## Homo sapiens SPRN (Shadow of prion protein)

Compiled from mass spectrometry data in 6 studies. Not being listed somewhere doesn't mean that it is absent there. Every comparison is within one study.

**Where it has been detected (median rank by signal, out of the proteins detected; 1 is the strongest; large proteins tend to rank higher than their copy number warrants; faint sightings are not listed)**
  cerebrospinal fluid	#660 of 1100 (4 studies, 370 to 800)
  MO3.13 cells	#960 of 1600 (1 study)
  hippocampal graft (Homo sapiens with Mus musculus)	#4500 of 7600 (1 study)